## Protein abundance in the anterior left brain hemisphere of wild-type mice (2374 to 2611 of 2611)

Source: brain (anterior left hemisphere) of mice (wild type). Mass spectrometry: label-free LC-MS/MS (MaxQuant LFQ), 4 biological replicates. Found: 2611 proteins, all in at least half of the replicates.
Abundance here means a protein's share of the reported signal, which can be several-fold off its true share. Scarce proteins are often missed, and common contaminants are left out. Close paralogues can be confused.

| Symbol | Share (ppm) | Seen in |
| --- | --- | --- |
| Zer1 | 25 | 3/4 |
| Mix23 | 25 | 3/4 |
| Pde6d | 25 | 2/4 |
| Pdp1 | 25 | 3/4 |
| Slc6a9 | 25 | 3/4 |
| Ubr4 | 25 | 4/4 |
| Synj2bp | 25 | 2/4 |
| Dnajc5 | 24 | 3/4 |
| Naga | 24 | 4/4 |
| Dgki | 24 | 4/4 |
| Dnajc3 | 24 | 2/4 |
| Coq6 | 24 | 3/4 |
| Znrd2 | 24 | 2/4 |
| Uqcr11 | 24 | 3/4 |
| Vac14 | 24 | 4/4 |
| Pgam2 | 23 | 3/4 |
| Efr3b | 23 | 4/4 |
| Penk | 23 | 2/4 |
| Hnrnpul1 | 23 | 3/4 |
| Ank1 | 23 | 3/4 |
| Cd34 | 23 | 2/4 |
| Lama5 | 23 | 3/4 |
| Gpcpd1 | 23 | 3/4 |
| Myl9 | 23 | 2/4 |
| Nudt11/Nudt10 | 23 | 3/4 |
| Tfrc | 23 | 3/4 |
| Cavin1 | 23 | 2/4 |
| Skic8 | 23 | 4/4 |
| Commd9 | 22 | 2/4 |
| Dmd | 22 | 2/4 |
| Taok1 | 22 | 3/4 |
| Gpsm2 | 22 | 3/4 |
| Nudt16 | 22 | 3/4 |
| Isca1 | 22 | 3/4 |
| Bcl2l1 | 21 | 3/4 |
| Ccdc47 | 21 | 4/4 |
| Rims3 | 21 | 2/4 |
| Fam151b | 21 | 2/4 |
| Tgm2 | 21 | 3/4 |
| Gatm | 21 | 4/4 |
| Rps5 | 21 | 2/4 |
| Clvs2 | 21 | 2/4 |
| Atad1 | 21 | 3/4 |
| Wipf3 | 21 | 2/4 |
| Magoh/Magohb | 21 | 2/4 |
| Ppih | 21 | 3/4 |
| Exoc6b | 20 | 3/4 |
| Tnpo1 | 20 | 3/4 |
| Apex1 | 20 | 2/4 |
| Idi1 | 20 | 2/4 |
| Plpp3 | 20 | 3/4 |
| Slc18a2 | 20 | 2/4 |
| Anxa11 | 20 | 2/4 |
| Sestd1 | 20 | 4/4 |
| Nop58 | 20 | 2/4 |
| Dpp9 | 20 | 3/4 |
| Fam114a2 | 20 | 2/4 |
| Numb | 20 | 3/4 |
| Abcd3 | 20 | 3/4 |
| Tbc1d17 | 20 | 2/4 |
| Pmpcb | 20 | 2/4 |
| Rims1 | 20 | 3/4 |
| Wdr82 | 19 | 3/4 |
| Ubap2l | 19 | 2/4 |
| Vps8 | 19 | 3/4 |
| Rab8b | 19 | 2/4 |
| Dek | 19 | 2/4 |
| Cacng8 | 19 | 2/4 |
| Drg2 | 19 | 3/4 |
| Eml1 | 19 | 2/4 |
| Abraxas2 | 19 | 2/4 |
| Sarm1 | 19 | 4/4 |
| Prpf8 | 19 | 3/4 |
| Csdc2 | 19 | 2/4 |
| Plekhb1 | 19 | 2/4 |
| Gbe1 | 19 | 2/4 |
| Arl1 | 19 | 2/4 |
| Begain | 19 | 2/4 |
| Psmc1 | 19 | 2/4 |
| Gys1 | 19 | 2/4 |
| Tiam2 | 18 | 2/4 |
| Vps25 | 18 | 2/4 |
| Fnta | 18 | 2/4 |
| Eri3 | 18 | 2/4 |
| Psme2 | 18 | 2/4 |
| Srp72 | 17 | 2/4 |
| Serpina1b | 17 | 4/4 |
| Timm23 | 17 | 2/4 |
| Kcnip4 | 17 | 2/4 |
| Ecpas | 17 | 3/4 |
| Nf1 | 17 | 3/4 |
| Atl2 | 17 | 2/4 |
| Psme3 | 17 | 2/4 |
| Rasgrf2 | 17 | 3/4 |
| Ncoa5 | 17 | 2/4 |
| Afdn | 17 | 3/4 |
| Sez6l | 17 | 2/4 |
| Bag5 | 17 | 2/4 |
| Spata2l | 17 | 2/4 |
| Coq3 | 17 | 2/4 |
| Slc6a3 | 17 | 2/4 |
| Ddi2 | 17 | 2/4 |
| Hdgfl2 | 17 | 2/4 |
| Nomo1 | 17 | 2/4 |
| Eif3k | 17 | 2/4 |
| Chat | 17 | 2/4 |
| Pde4d | 17 | 2/4 |
| Zc2hc1a | 16 | 3/4 |
| Psd | 16 | 2/4 |
| Ptprn | 16 | 3/4 |
| Igbp1 | 16 | 2/4 |
| Chmp5 | 16 | 2/4 |
| Nt5m | 16 | 2/4 |
| Capn5 | 16 | 2/4 |
| Gcn1 | 16 | 3/4 |
| Abcb7 | 16 | 2/4 |
| Nck2 | 16 | 2/4 |
| Kif3a | 16 | 2/4 |
| Ublcp1 | 16 | 2/4 |
| Sncg | 15 | 3/4 |
| Lpgat1 | 15 | 3/4 |
| Haghl | 15 | 2/4 |
| Cstf2 | 15 | 2/4 |
| Vps18 | 15 | 2/4 |
| Cdh13 | 15 | 2/4 |
| Snu13 | 15 | 2/4 |
| Rac3 | 15 | 2/4 |
| Pgam5 | 15 | 2/4 |
| Vwa8 | 15 | 3/4 |
| Grm5 | 15 | 2/4 |
| Nectin1 | 15 | 2/4 |
| Fcsk | 15 | 3/4 |
| Atat1 | 15 | 4/4 |
| Ankrd29 | 15 | 2/4 |
| Rbm39 | 15 | 2/4 |
| Apool | 15 | 2/4 |
| Tmsb15b2 | 15 | 2/4 |
| Akr1e2 | 15 | 2/4 |
| Nup62 | 15 | 2/4 |
| Micu3 | 15 | 2/4 |
| Pakap | 15 | 2/4 |
| Csk | 15 | 2/4 |
| Api5 | 15 | 2/4 |
| Rpl31 | 15 | 2/4 |
| Fbxo41 | 14 | 2/4 |
| Slc25a51 | 14 | 2/4 |
| Snx15 | 14 | 2/4 |
| Cntfr | 14 | 2/4 |
| Gcat | 14 | 2/4 |
| Tamm41 | 14 | 2/4 |
| Sephs1 | 14 | 2/4 |
| Arhgdib | 14 | 2/4 |
| Macrod2 | 14 | 2/4 |
| Thumpd1 | 14 | 2/4 |
| Sarnp | 14 | 2/4 |
| Osbpl2 | 14 | 2/4 |
| Hnrnph3 | 14 | 2/4 |
| Pkp4 | 14 | 2/4 |
| Dnajb4 | 14 | 2/4 |
| Folh1 | 14 | 3/4 |
| Armc8 | 13 | 2/4 |
| Svop | 13 | 2/4 |
| Fam169a | 13 | 2/4 |
| Rpl34 | 13 | 2/4 |
| Lzic | 13 | 2/4 |
| Sh3kbp1 | 13 | 2/4 |
| Nos1 | 13 | 2/4 |
| Diras1 | 13 | 2/4 |
| Rab4a | 13 | 3/4 |
| Ylpm1 | 13 | 2/4 |
| Pabpc4 | 13 | 2/4 |
| Rabggtb | 13 | 2/4 |
| Rab39b | 13 | 2/4 |
| Sh3bgrl | 13 | 2/4 |
| Hecw2 | 13 | 2/4 |
| Nnt | 13 | 2/4 |
| Faah | 13 | 2/4 |
| Ryr2 | 13 | 2/4 |
| Prkra | 13 | 2/4 |
| Olfm2 | 13 | 2/4 |
| Srp54 | 13 | 2/4 |
| Aldh3b1 | 12 | 2/4 |
| Nrbp2 | 12 | 2/4 |
| Nup155 | 12 | 2/4 |
| Adcy2 | 12 | 2/4 |
| Dmwd | 12 | 2/4 |
| Mtmr7 | 12 | 2/4 |
| Armc10 | 12 | 2/4 |
| Camk1 | 12 | 2/4 |
| Lamp1 | 12 | 2/4 |
| Ddhd2 | 11 | 2/4 |
| Serpina1c/Serpina1a | 11 | 2/4 |
| Gfm1 | 11 | 2/4 |
| Ssrp1 | 11 | 2/4 |
| Eif5b | 11 | 2/4 |
| Triobp | 11 | 2/4 |
| Clic1 | 11 | 2/4 |
| Eif4g3 | 11 | 2/4 |
| Ipo9 | 11 | 2/4 |
| Mri1 | 11 | 2/4 |
| Dtymk | 11 | 2/4 |
| Scrn2 | 11 | 2/4 |
| Kras | 11 | 2/4 |
| Slc25a27 | 11 | 2/4 |
| Plcg1 | 11 | 2/4 |
| Dnajc8 | 11 | 2/4 |
| Cacna2d2 | 10 | 2/4 |
| Ric8a | 10 | 2/4 |
| Slc7a14 | 10 | 2/4 |
| Serpini1 | 10 | 2/4 |
| Arhgap39 | 9.8 | 2/4 |
| Tecr | 9.7 | 2/4 |
| Anln | 9.7 | 2/4 |
| Emb | 9.6 | 2/4 |
| Ighg3 | 9.4 | 2/4 |
| Naa50 | 9.4 | 2/4 |
| Oscp1 | 9.3 | 2/4 |
| Thtpa | 9.3 | 2/4 |
| Ogfod1 | 9.1 | 2/4 |
| Shmt2 | 9.1 | 2/4 |
| Nrdc | 9 | 2/4 |
| Ppp1r11 | 9 | 2/4 |
| Fbxo22 | 8.9 | 2/4 |
| Dagla | 8.8 | 2/4 |
| Acsf3 | 8.8 | 2/4 |
| Mtmr9 | 8.7 | 2/4 |
| Entpd2 | 8.4 | 2/4 |
| Papss1 | 8.2 | 2/4 |
| Syt3 | 8 | 2/4 |
| Coa7 | 7.7 | 2/4 |
| Dis3l2 | 7.6 | 2/4 |
| Gpr37 | 7.4 | 2/4 |
| Rab12 | 7.3 | 2/4 |
| Src | 7.2 | 2/4 |
| Coq5 | 7 | 2/4 |
| Fgf1 | 6.7 | 2/4 |
| Glyr1 | 5.8 | 2/4 |
| Hap1 | 3.9 | 2/4 |